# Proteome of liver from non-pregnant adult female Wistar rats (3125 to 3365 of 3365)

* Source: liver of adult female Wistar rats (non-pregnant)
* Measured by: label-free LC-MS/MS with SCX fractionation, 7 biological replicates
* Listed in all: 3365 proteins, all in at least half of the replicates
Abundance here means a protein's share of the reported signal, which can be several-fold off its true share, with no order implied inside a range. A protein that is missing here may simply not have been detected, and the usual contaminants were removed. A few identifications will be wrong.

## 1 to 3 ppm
A0A0G2JUS6; A0A1W2Q6M0; Aak1 (AP2-associated protein kinase 1); Abca1 (ATP binding cassette subfamily A member 1); Abhd12 (Lysophosphatidylserine lipase ABHD12); Acsl3 (Fatty acid CoA ligase Acsl3); Acyp2 (Acylphosphatase-2); Adprh (ADP-ribosylhydrolase ARH1); Ankhd1; Ankmy2 (Ankyrin repeat and MYND domain-containing protein 2); Arfrp1 (ADP-ribosylation factor-related protein 1); Arhgap45 (Rho GTPase activating protein 45); Arhgef26 (Rho guanine nucleotide exchange factor 26); Arl15 (ADP-ribosylation factor-like protein 15); Arl8a (ADP-ribosylation factor like GTPase 8A); Arpin (Arpin); Aspscr1 (ASPSCR1 tether for SLC2A4, UBX domain containing); Atrn (Attractin); Aven; Bco1 (Beta,beta-carotene 15,15'-dioxygenase); Brix1 (Ribosome biogenesis protein BRX1 homolog).
Ccdc134 (Coiled-coil domain-containing protein 134); Ccz1 (CCZ1 homolog, vacuolar protein trafficking and biogenesis associated); Cd38 (ADP-ribosyl cyclase/cyclic ADP-ribose hydrolase 1); Cdc16 (CDC16 cell division cycle 16 homolog (S. cerevisiae)); Cdc42ep1 (Cdc42 effector protein 1); Cebpb (CCAAT/enhancer-binding protein beta); Clcc1 (Chloride channel CLIC-like protein 1); Clec2d11 (C-type lectin domain family 2 member D11); Cnn2 (Calponin); Cog6 (Conserved oligomeric Golgi complex subunit 6); Commd5 (COMM domain-containing protein 5); Cpsf3 (Cleavage and polyadenylation specific factor 3); Cstf1 (Cleavage stimulation factor subunit 1); Ctla2a (Cytotoxic T lymphocyte-associated protein 2 alpha); Ctr9 (RNA polymerase-associated protein CTR9 homolog); Cybc1 (Cytochrome b-245 chaperone 1); Cyp4f6 (Cytochrome P450 4F6); Dennd4c (DENN domain containing 4C); Dhx29 (ATP-dependent RNA helicase DHX29); Dis3 (DIS3 homolog, exosome endoribonuclease and 3'-5' exoribonuclease); Dlgap4 (Disks large-associated protein 4).
Dnah11 (Dynein, axonemal, heavy chain 11); Dock8 (Dedicator of cytokinesis 8); Dohh (Deoxyhypusine hydroxylase); Ebag9 (Receptor-binding cancer antigen expressed on SiSo cells); Ebna1bp2 (EBNA1 binding protein 2); Edem3 (alpha-1,2-Mannosidase); Eif4e2 (Cholinergic receptor nicotinic gamma subunit); Elp3 (Elongator complex protein 3); Emd (Emerin); Epx (Eosinophil peroxidase); Ergic2 (Endoplasmic reticulum-Golgi intermediate compartment protein); Errfi1 (ERBB receptor feedback inhibitor 1); Evi5 (Ecotropic viral integration site 5); Exoc3 (Exocyst complex component 3); F11 (Coagulation factor XI); Fhip2a (FHF complex subunit HOOK interacting protein 2A); Fmr1 (Fragile X messenger ribonucleoprotein 1); Fto (Alpha-ketoglutarate-dependent dioxygenase FTO); Galnt1 (Polypeptide N-acetylgalactosaminyltransferase 1); Galnt2 (Polypeptide N-acetylgalactosaminyltransferase); Gapvd1 (GTPase activating protein and VPS9 domains 1).
Gatad2b (GATA zinc finger domain containing 2B); Gcc1 (GRIP and coiled-coil domain-containing protein 1); Gfap (Glial fibrillary acidic protein); Gosr1 (Golgi SNAP receptor complex member 1); Gpld1 (Phosphatidylinositol-glycan-specific phospholipase D); Gtf2b (Transcription initiation factor IIB); Guf1 (Translation factor Guf1, mitochondrial); Hdac6 (Protein deacetylase HDAC6); Hectd3 (E3 ubiquitin-protein ligase HECTD3); Hip1r (Huntingtin interacting protein 1 related); Htt (Huntingtin); ifitm3 (Interferon-induced transmembrane protein 3); Il6st (Interleukin-6 receptor subunit beta); Ipo4 (Importin 4); Kalrn (Kalirin); Kiaa1671 (KIAA1671 homolog); Lars2 (leucine--tRNA ligase); Lgals5 (Galectin-5); LOC100911860 (Ubiquitin carboxyl-terminal hydrolase); Lsm6 (U6 snRNA-associated Sm-like protein LSm6); Man1b1 (Endoplasmic reticulum mannosyl-oligosaccharide 1,2-alpha-mannosidase).
Map7d1 (MAP7 domain containing 1); Mapkapk2; Mink1 (Misshapen-like kinase 1); Mlst8 (Target of rapamycin complex subunit LST8); Mospd1 (Motile sperm domain-containing protein 1); Mpo (Myeloperoxidase); Mrfap1; Mrpl22 (Large ribosomal subunit protein uL22m); Mrpl42 (Large ribosomal subunit protein mL42); Mrpl46 (Large ribosomal subunit protein mL46); Mrpl55 (Mitochondrial ribosomal protein L55); Mrps11 (Mitochondrial ribosomal protein S11); Mrps15 (Small ribosomal subunit protein uS15m); Mrps16 (Small ribosomal subunit protein bS16m); Mrps21 (Mitochondrial ribosomal protein S21); Mrps34 (SplA/ryanodine receptor domain and SOCS box containing 3); Mst1 (Hepatocyte growth factor-like protein); Mtres1 (Mitochondrial transcription rescue factor 1); Nfia (Nuclear factor 1 A-type); Nfib (Nuclear factor 1); Nfix (Nuclear factor 1).
Nubpl (Iron-sulfur cluster transfer protein NUBPL); Numa1 (Nuclear mitotic apparatus protein 1); Nup153 (Nuclear pore complex protein Nup153); Nup98 (Nuclear pore complex protein Nup98-Nup96); Nxf1 (Nuclear RNA export factor 1); Oga (Protein O-GlcNAcase); Osbpl11 (Oxysterol-binding protein); Osbpl8 (Oxysterol-binding protein); Otud4 (ubiquitinyl hydrolase 1); Paf1 (RNA polymerase II-associated factor 1 homolog); Pcyt1a (Choline-phosphate cytidylyltransferase A); Pip4k2b (Phosphatidylinositol 5-phosphate 4-kinase type-2 beta); Pkn2 (Serine/threonine-protein kinase N2); Plcb1 (1-phosphatidylinositol 4,5-bisphosphate phosphodiesterase beta-1); Plcb3 (1-phosphatidylinositol 4,5-bisphosphate phosphodiesterase beta-3); Pm20d2 (Xaa-Arg dipeptidase); Pml (PML nuclear body scaffold); Pnkp (Bifunctional polynucleotide phosphatase/kinase); Polr2g (DNA-directed RNA polymerase II subunit RPB7); Ppp2r5c; Ptprk (Protein-tyrosine-phosphatase).
Qrich1 (Glutamine-rich 1); Rab31 (Ras-related protein Rab-31); Rabep1 (Rab GTPase-binding effector protein 1); Rabif (Guanine nucleotide exchange factor MSS4); Rad50 (DNA repair protein RAD50); Ranbp10 (RAN binding protein 10); Rarres2 (Retinoic acid receptor responder protein 2); Rdh14 (Retinol dehydrogenase 14); Reps2 (RALBP1 associated Eps domain containing 2); Rptor (Regulatory associated protein of MTOR, complex 1); Scyl2 (SCY1-like protein 2); Sdf4 (45 kDa calcium-binding protein); Sec24b (SEC24 homolog B, COPII coat complex component); Septin4 (Septin-4); Sh2d4a (SH2 domain-containing protein 4A); Shtn1 (Shootin-1); Slc23a1 (Solute carrier family 23 member 1); Smap1 (Small ArfGAP 1); Smarcd2 (SWI/SNF-related matrix-associated actin-dependent regulator of chromatin subfamily D member 2); Spp2 (Secreted phosphoprotein 24); Stx7 (Syntaxin-7).
Sympk (Symplekin); Tapt1; Tbcd (Tubulin-specific chaperone D); Thoc2 (THO complex subunit 2); Tjp3 (Tight junction protein 3); Tmem87a (Transmembrane protein 87A); Tnc (Tenascin); Tns2 (Tensin 2); Tom1l2 (Target of myb1 like 2 membrane trafficking protein); Tprg1l (Tumor protein p63-regulated gene 1-like protein); Trappc11 (Trafficking protein particle complex subunit 11); Trappc4 (Trafficking protein particle complex subunit 4); Trmt1 (tRNA (guanine(26)-N(2))-dimethyltransferase); Txlna (Taxilin alpha); Ube3a (HECT-type E3 ubiquitin transferase); Ube4b (Ubiquitin conjugation factor E4); Unc119b (Malectin); Usp8 (Ubiquitin carboxyl-terminal hydrolase); Vps28 (Vacuolar protein sorting-associated protein 28 homolog); Vps52 (Vacuolar protein sorting-associated protein 52 homolog); Wdr81 (WD repeat-containing protein 81).
Wdr82 (WD repeat-containing protein 82); Wdr91 (WD repeat-containing protein 91); Xrcc5 (X-ray repair cross-complementing protein 5); Xrcc6 (X-ray repair cross-complementing protein 6); Zfp598 (RING-type E3 ubiquitin transferase).

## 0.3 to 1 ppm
A0A140UHX2; Abca8 (ATP binding cassette subfamily A member 8); Aif1 (Allograft inflammatory factor 1); Akap13 (A-kinase anchor protein 13); Arhgap29 (Rho GTPase-activating protein 29); Arsa (Arylsulfatase A); Cant1 (Soluble calcium-activated nucleotidase 1); Cd74 (H-2 class II histocompatibility antigen gamma chain); Cdc73 (Parafibromin); Cdk5 (Cyclin-dependent kinase 5); Clic2 (Chloride intracellular channel protein 2); Cnot9 (CCR4-NOT transcription complex subunit 9); Cpsf4 (Cleavage and polyadenylation specificity factor subunit 4); Cwf19l1 (CWF19-like protein 1); Dhx58 (RNA helicase); Dnajc12 (DnaJ homolog subfamily C member 12); Dnase2 (Deoxyribonuclease-2-alpha); Dpp9 (dipeptidyl-peptidase IV); Dus3l (tRNA-dihydrouridine(47) synthase [NAD(P)(+)]-like); Eif4g3 (Eukaryotic translation initiation factor 4 gamma, 3); Elmod2 (ELMO domain containing 2); Exoc8 (Exocyst complex component 8).
Exosc1 (Exosome complex component CSL4); Exosc7 (Ribosomal RNA-processing protein 42); Exosc9 (Exosome complex component RRP45); Fam120b (Constitutive coactivator of peroxisome proliferator-activated receptor gamma); Fhl2 (Four and a half LIM domains protein 2); Fxr2 (Fxr2 protein); Gnl3 (Guanine nucleotide-binding protein-like 3); Gpc4 (Glypican 4); Habp2 (Factor VII-activating protease); Hddc3 (Guanosine-3',5'-bis(diphosphate) 3'-pyrophosphohydrolase MESH1); Heatr1 (HEAT repeat-containing protein 1); Il33 (Interleukin-33); Isy1 (Pre-mRNA-splicing factor ISY1 homolog); Jpt1 (Jupiter microtubule associated homolog 1); Klhdc4 (Kelch domain containing 4); LOC691828; Mrpl32 (Large ribosomal subunit protein bL32m); Myef2 (Myelin expression factor 2); Nemf (Ribosome quality control complex subunit NEMF); Nkap (NF-kappa-B-activating protein); Nptn (Neuroplastin); Paxbp1 (PAX3 and PAX7 binding protein 1).
Pgm5 (Phosphoglucomutase-like protein 5); Pkn1 (Serine/threonine-protein kinase N1); Pomp (Proteasome maturation protein); Ppp1r2 (Protein phosphatase inhibitor 2); Ppp4r1 (Serine/threonine-protein phosphatase 4 regulatory subunit 1); Prorsd1; Prp4k (Serine/threonine-protein kinase PRP4 homolog); Rab3ip (Rab-3A-interacting protein); Rabep2 (Rab GTPase-binding effector protein 2); Rasa1 (Ras GTPase-activating protein 1); Rdh13 (NADP-retinol dehydrogenase); Rin3 (Ras and Rab interactor 3); Rint1 (RAD50-interacting protein 1); Rnf39 (RING finger protein 39); Scyl3 (SCY1 like pseudokinase 3); Slc30a9; Stmn1 (Stathmin); Synrg (Synergin gamma); Tbc1d2 (TBC1 domain family member 2A); Thoc1 (THO complex subunit 1); Uros (Uroporphyrinogen III synthase); Usp16 (Ubiquitin carboxyl-terminal hydrolase 16).
Vps37a.

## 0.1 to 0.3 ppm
Phax (Phosphorylated adapter RNA export protein).